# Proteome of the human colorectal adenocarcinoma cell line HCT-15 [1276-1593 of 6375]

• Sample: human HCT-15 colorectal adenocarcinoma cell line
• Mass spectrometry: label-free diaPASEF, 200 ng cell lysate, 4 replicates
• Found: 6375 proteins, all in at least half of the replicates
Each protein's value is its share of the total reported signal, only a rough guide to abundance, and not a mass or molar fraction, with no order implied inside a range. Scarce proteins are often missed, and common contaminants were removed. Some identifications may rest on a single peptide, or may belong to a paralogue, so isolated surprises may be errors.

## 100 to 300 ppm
• ABI1 Abl interactor 1
• ACOT13 Acyl-coenzyme A thioesterase 13
• ACTG1 Actin, cytoplasmic 2
• AGFG1 Arf-GAP domain and FG repeat-containing protein 1
• AHCY Adenosylhomocysteinase
• ANAPC13 Anaphase-promoting complex subunit 13
• ARF5 ADP-ribosylation factor 5
• ATP5PO ATP synthase peripheral stalk subunit OSCP, mitochondrial
• ATP6AP1 V-type proton ATPase subunit S1
• BAX Apoptosis regulator BAX
• BCL2L1 Bcl-2-like protein 1
• BCL7B B-cell CLL/lymphoma 7 protein family member B
• BLMH Bleomycin hydrolase
• BOD1L1 Biorientation of chromosomes in cell division protein 1-like 1
• C15orf40 UPF0235 protein C15orf40
• C19orf25 UPF0449 protein C19orf25
• CAPG Macrophage-capping protein
• CBLL1 E3 ubiquitin-protein ligase Hakai
• CCDC174 Coiled-coil domain-containing protein 174
• CCDC50 Coiled-coil domain-containing protein 50
• CCDC97 Coiled-coil domain-containing protein 97
• CCT7 T-complex protein 1 subunit eta
• CD58 Lymphocyte function-associated antigen 3
• CDA Cytidine deaminase
• CDC42EP4 Cdc42 effector protein 4
• CEP85 Centrosomal protein of 85 kDa
• CFL2 Cofilin-2
• CHCHD5 Coiled-coil-helix-coiled-coil-helix domain-containing protein 5
• CIRBP Cold-inducible RNA-binding protein
• CKMT1A Creatine kinase U-type, mitochondrial
• CLIP2 CAP-Gly domain-containing linker protein 2
• CLPX ATP-dependent clpX-like chaperone, mitochondrial
• CMC4 Cx9C motif-containing protein 4
• COPRS Coordinator of PRMT5 and differentiation stimulator
• COPS8 COP9 signalosome complex subunit 8
• COX6A1 Cytochrome c oxidase subunit 6A1, mitochondrial
• COX8A Cytochrome c oxidase subunit 8A, mitochondrial
• CRIP2 Cysteine-rich protein 2
• CRIPT Cysteine-rich PDZ-binding protein
• CTDP1 RNA polymerase II subunit A C-terminal domain phosphatase
• CTNND1 Catenin delta-1
• CTSA Lysosomal protective protein
• CTSD Cathepsin D
• CYB5R3 NADH-cytochrome b5 reductase 3
• DCUN1D1 DCN1-like protein 1
• DDAH1 N(G),N(G)-dimethylarginine dimethylaminohydrolase 1
• DDX5 Probable ATP-dependent RNA helicase DDX5
• DEK Protein DEK
• DESI1 Desumoylating isopeptidase 1
• DHPS Deoxyhypusine synthase
• DLAT Dihydrolipoyllysine-residue acetyltransferase component of pyruvate dehydrogenase complex, mitochondrial
• DLGAP4 Disks large-associated protein 4
• DLST Dihydrolipoyllysine-residue succinyltransferase component of 2-oxoglutarate dehydrogenase complex, mitochondrial
• DPP7 Dipeptidyl peptidase 2
• DSC2 Desmocollin-2
• DUSP23 Dual specificity protein phosphatase 23
• DYNC1LI2 Cytoplasmic dynein 1 light intermediate chain 2
• DYNLL1 Dynein light chain 1, cytoplasmic
• EAF1 ELL-associated factor 1
• EFCAB14 EF-hand calcium-binding domain-containing protein 14
• EFNB1 Ephrin-B1
• EIF2S2 Eukaryotic translation initiation factor 2 subunit 2
• EIF3B Eukaryotic translation initiation factor 3 subunit B
• EIF3C Eukaryotic translation initiation factor 3 subunit C
• EIF5 Eukaryotic translation initiation factor 5
• EIF6 Eukaryotic translation initiation factor 6
• EPN1 Epsin-1
• EREG Proepiregulin
• ERVK3-1 Endogenous retrovirus group K3 member 1
• ESPN Espin
• EXOSC5 Exosome complex component RRP46
• FAM114A1 Protein NOXP20
• FAM169A Soluble lamin-associated protein of 75 kDa
• FAM177A1 Protein FAM177A1
• FGFR1OP2 FGFR1 oncogene partner 2
• FKBP4 Peptidyl-prolyl cis-trans isomerase FKBP4
• FLNB Filamin-B
• FMC1 Protein FMC1 homolog
• FNBP4 Formin-binding protein 4
• FOXJ3 Forkhead box protein J3
• FOXO3 Forkhead box protein O3
• GAMT Guanidinoacetate N-methyltransferase
• GAR1 H/ACA ribonucleoprotein complex subunit 1
• GATAD2B Transcriptional repressor p66-beta
• GCA Grancalcin
• GEMIN6 Gem-associated protein 6
• GM2A Ganglioside GM2 activator
• GMNN Geminin
• GOLGA3 Golgin subfamily A member 3
• GOT2 Aspartate aminotransferase, mitochondrial
• GPC1 Glypican-1
• GPI Glucose-6-phosphate isomerase
• GRIPAP1 GRIP1-associated protein 1
• GSKIP GSK3B-interacting protein
• GSPT1 Eukaryotic peptide chain release factor GTP-binding subunit ERF3A
• GSS Glutathione synthetase
• H1-0 Histone H1.0
• H1-10 Histone H1.10
• HAUS1 HAUS augmin-like complex subunit 1
• HAUS7 HAUS augmin-like complex subunit 7
• HMGN1 Non-histone chromosomal protein HMG-14
• HNRNPU Heterogeneous nuclear ribonucleoprotein U
• HS1BP3 HCLS1-binding protein 3
• ILKAP Integrin-linked kinase-associated serine/threonine phosphatase 2C
• IPO5 Importin-5
• ISCA2 Iron-sulfur cluster assembly 2 homolog, mitochondrial
• ISYNA1 Inositol-3-phosphate synthase 1
• KCMF1 E3 ubiquitin-protein ligase KCMF1
• LAMTOR2 Ragulator complex protein LAMTOR2
• LAMTOR5 Ragulator complex protein LAMTOR5
• LDLR Low-density lipoprotein receptor
• LUC7L2 Putative RNA-binding protein Luc7-like 2
• MAD1L1 Mitotic spindle assembly checkpoint protein MAD1
• MBP Myelin basic protein
• MEAF6 Chromatin modification-related protein MEAF6
• MED11 Mediator of RNA polymerase II transcription subunit 11
• MED21 Mediator of RNA polymerase II transcription subunit 21
• MED9 Mediator of RNA polymerase II transcription subunit 9
• MFAP1 Microfibrillar-associated protein 1
• MISP Mitotic interactor and substrate of PLK1
• MMP14 Matrix metalloproteinase-14
• MOCS2 Molybdopterin synthase sulfur carrier subunit
• MPZL1 Myelin protein zero-like protein 1
• MRFAP1 MORF4 family-associated protein 1
• MRPS31 Small ribosomal subunit protein mS31
• MSI2 RNA-binding protein Musashi homolog 2
• MTAP S-methyl-5'-thioadenosine phosphorylase
• MZT1 Mitotic-spindle organizing protein 1
• NAP1L5 Nucleosome assembly protein 1-like 5
• NDE1 Nuclear distribution protein nudE homolog 1
• NDUFB10 NADH dehydrogenase [ubiquinone] 1 beta subcomplex subunit 10
• NECTIN2 Nectin-2
• NPTN Neuroplastin
• NRF1 Nuclear respiratory factor 1
• NUDT21 Cleavage and polyadenylation specificity factor subunit 5
• NUDT5 ADP-sugar pyrophosphatase
• NUDT9 ADP-ribose pyrophosphatase, mitochondrial
• OAT Ornithine aminotransferase, mitochondrial
• OXSR1 Serine/threonine-protein kinase OSR1
• PABPC1 Polyadenylate-binding protein 1
• PALLD Palladin
• PCBD2 Pterin-4-alpha-carbinolamine dehydratase 2
• PDCD10 Programmed cell death protein 10
• PHC2 Polyhomeotic-like protein 2
• PIGBOS1 Protein PIGBOS1
• PISD Phosphatidylserine decarboxylase proenzyme, mitochondrial
• PNN Pinin
• POLR1G DNA-directed RNA polymerase I subunit RPA34
• POLR3K DNA-directed RNA polymerase III subunit RPC10
• PPL Periplakin
• PPP1R12A Protein phosphatase 1 regulatory subunit 12A
• PPP1R14B Protein phosphatase 1 regulatory subunit 14B
• PPP2CA Serine/threonine-protein phosphatase 2A catalytic subunit alpha isoform
• PSMC2 26S proteasome regulatory subunit 7
• PSMC6 26S proteasome regulatory subunit 10B
• PTGFRN Prostaglandin F2 receptor negative regulator
• PTTG1IP Pituitary tumor-transforming gene 1 protein-interacting protein
• RAB1A Ras-related protein Rab-1A
• RBM14 RNA-binding protein 14
• RBM8A RNA-binding protein 8A
• RCHY1 RING finger and CHY zinc finger domain-containing protein 1
• RCOR3 REST corepressor 3
• RDX Radixin
• RFC2 Replication factor C subunit 2
• RILPL1 RILP-like protein 1
• RMDN1 Regulator of microtubule dynamics protein 1
• RNF113A E3 ubiquitin-protein ligase RNF113A
• RNF2 E3 ubiquitin-protein ligase RING2
• RNH1 Ribonuclease inhibitor
• RPL21 Large ribosomal subunit protein eL21
• RPS17 Small ribosomal subunit protein eS17
• RPS7 Small ribosomal subunit protein eS7
• RSF1 Remodeling and spacing factor 1
• RTN4RL2 Reticulon-4 receptor-like 2
• SAR1A Small COPII coat GTPase SAR1A
• SCOC Short coiled-coil protein
• SERPINB5 Serpin B5
• SFSWAP Splicing factor, suppressor of white-apricot homolog
• SIL1 Nucleotide exchange factor SIL1
• SLC38A2 Sodium-coupled neutral amino acid symporter 2
• SLC7A5 Large neutral amino acids transporter small subunit 1
• SNRPB/SNRPN Small nuclear ribonucleoprotein-associated proteins B and B'
• SNX12 Sorting nexin-12
• SPC24 Kinetochore protein Spc24
• SPRY4 Protein sprouty homolog 4
• SPTAN1 Spectrin alpha chain, non-erythrocytic 1
• SRRT Serrate RNA effector molecule homolog
• STUB1 E3 ubiquitin-protein ligase CHIP
• SUGP1 SURP and G-patch domain-containing protein 1
• SZRD1 SUZ RNA-binding domain-containing
• TAF7 Transcription initiation factor TFIID subunit 7
• TCERG1 Transcription elongation regulator 1
• TCF7L2 Transcription factor 7-like 2
• TEX264 Testis-expressed protein 264
• THUMPD1 THUMP domain-containing protein 1
• TIPIN TIMELESS-interacting protein
• TJP1 Tight junction protein 1
• TMSB10 Thymosin beta-10
• TNRC6C Trinucleotide repeat-containing gene 6C protein
• TOLLIP Toll-interacting protein
• TOM1 Target of Myb1 membrane trafficking protein
• TPBG Trophoblast glycoprotein
• TPD52L1 Tumor protein D53
• TRIOBP TRIO and F-actin-binding protein
• TTC9C Tetratricopeptide repeat protein 9C
• TWSG1 Twisted gastrulation protein homolog 1
• TXNDC9 Thioredoxin domain-containing protein 9
• U2AF1 Splicing factor U2AF 35 kDa subunit
• UBE2R2 Ubiquitin-conjugating enzyme E2 R2
• USF2 Upstream stimulatory factor 2
• VCL Vinculin
• XRCC6 X-ray repair cross-complementing protein 6
• YTHDF2 YTH domain-containing family protein 2
• ZFAND3 AN1-type zinc finger protein 3

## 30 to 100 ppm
• ABHD10 Palmitoyl-protein thioesterase ABHD10, mitochondrial
• ABHD11 sn-1-specific diacylglycerol lipase ABHD11
• ABRACL Costars family protein ABRACL
• ADD1 Alpha-adducin
• ADPRS ADP-ribosylhydrolase ARH3
• AK6 Adenylate kinase isoenzyme 6
• AKAP8L A-kinase anchor protein 8-like
• AKR1A1 Aldo-keto reductase family 1 member A1
• ANKRD39 Ankyrin repeat domain-containing protein 39
• ANKRD40 Ankyrin repeat domain-containing protein 40
• APEX1 DNA repair nuclease/redox regulator APEX1
• ARHGEF5 Rho guanine nucleotide exchange factor 5
• ARL3 ADP-ribosylation factor-like protein 3
• ASAH1 Acid ceramidase
• BABAM1 BRISC and BRCA1-A complex member 1
• BCAM Basal cell adhesion molecule
• BIN1 Myc box-dependent-interacting protein 1
• BOLA3 BolA-like protein 3
• C11orf54 Ester hydrolase C11orf54
• C14orf119 Uncharacterized protein C14orf119
• C18orf32 UPF0729 protein C18orf32
• CCDC117 Coiled-coil domain-containing protein 117
• CCDC186 Coiled-coil domain-containing protein 186
• CDC42 Cell division control protein 42 homolog
• CDK1 Cyclin-dependent kinase 1
• CDPF1 Cysteine-rich DPF motif domain-containing protein 1
• CGN Cingulin
• CMC1 COX assembly mitochondrial protein homolog
• COA4 Cytochrome c oxidase assembly factor 4 homolog, mitochondrial
• COPS4 COP9 signalosome complex subunit 4
• COX16 Cytochrome c oxidase assembly protein COX16 homolog, mitochondrial
• CPNE3 Copine-3
• CTNNA1 Catenin alpha-1
• CTTNBP2NL CTTNBP2 N-terminal-like protein
• DCPS m7GpppX diphosphatase
• DNLZ DNL-type zinc finger protein
• ELAVL1 ELAV-like protein 1
• ERC1 ELKS/Rab6-interacting/CAST family member 1
• FAM98B Protein FAM98B
• FKBPL FK506-binding protein-like
• GCC2 GRIP and coiled-coil domain-containing protein 2
• GRHPR Glyoxylate reductase/hydroxypyruvate reductase
• HAS1 Hyaluronan synthase 1
• HIBADH 3-hydroxyisobutyrate dehydrogenase, mitochondrial
• HSCB Iron-sulfur cluster co-chaperone protein HscB
• HSD17B10 3-hydroxyacyl-CoA dehydrogenase type-2
• ID1 DNA-binding protein inhibitor ID-1
• IFI35 Interferon-induced 35 kDa protein
• JUP Junction plakoglobin
• LAMC1 Laminin subunit gamma-1
• LAP3 Cytosol aminopeptidase
• LMNB2 Lamin-B2
• LRRC20 Leucine-rich repeat-containing protein 20
• LRRC47 Leucine-rich repeat-containing protein 47
• LSM14A Protein LSM14 homolog A
• MAGOHB Protein mago nashi homolog 2
• MAP7 Ensconsin
• MBD2 Methyl-CpG-binding domain protein 2
• MED22 Mediator of RNA polymerase II transcription subunit 22
• MED4 Mediator of RNA polymerase II transcription subunit 4
• MRPS16 Small ribosomal subunit protein bS16m
• MSRB2 Methionine-R-sulfoxide reductase B2, mitochondrial
• MTDH Protein LYRIC
• MTHFD1 C-1-tetrahydrofolate synthase, cytoplasmic
• NAA38 N-alpha-acetyltransferase 38, NatC auxiliary subunit
• NAXE NAD(P)H-hydrate epimerase
• NDUFA7 NADH dehydrogenase [ubiquinone] 1 alpha subcomplex subunit 7
• NDUFAF4 NADH dehydrogenase [ubiquinone] 1 alpha subcomplex assembly factor 4
• NOTCH2 Neurogenic locus notch homolog protein 2
• OCLN Occludin
• PDHX Pyruvate dehydrogenase protein X component, mitochondrial
• PGAM5 Serine/threonine-protein phosphatase PGAM5, mitochondrial
• PPP1R11 E3 ubiquitin-protein ligase PPP1R11
• PSMC4 26S proteasome regulatory subunit 6B
• RAB7A Ras-related protein Rab-7a
• RABEP1 Rab GTPase-binding effector protein 1
• RABIF Guanine nucleotide exchange factor MSS4
• RBM17 Splicing factor 45
• RCC1 Regulator of chromosome condensation
• RCOR1 REST corepressor 1
• RPL28 Large ribosomal subunit protein eL28
• RPL35 Large ribosomal subunit protein uL29
• RPS24 Small ribosomal subunit protein eS24
• SARS1 Serine--tRNA ligase, cytoplasmic
• SELENOM Selenoprotein M
• SNCG Gamma-synuclein
• SNRPA U1 small nuclear ribonucleoprotein A
• SNRPB2 U2 small nuclear ribonucleoprotein B''
• SORD Sorbitol dehydrogenase
• SP1 Transcription factor Sp1
• SP3 Transcription factor Sp3
• SPPL2A Signal peptide peptidase-like 2A
• THOC7 THO complex subunit 7
• TNFRSF10B Tumor necrosis factor receptor superfamily member 10B
• TOMM40 Mitochondrial import receptor subunit TOM40 homolog
• TP53BP1 TP53-binding protein 1
• TSC22D4 TSC22 domain family protein 4
• UBA1 Ubiquitin-like modifier-activating enzyme 1
• UNK RING finger protein unkempt homolog
• VMA22 Vacuolar ATPase assembly protein VMA22
• WBP2 WW domain-binding protein 2
• WDR1 WD repeat-containing protein 1
• XRCC4 DNA repair protein XRCC4
• ZFAND1 AN1-type zinc finger protein 1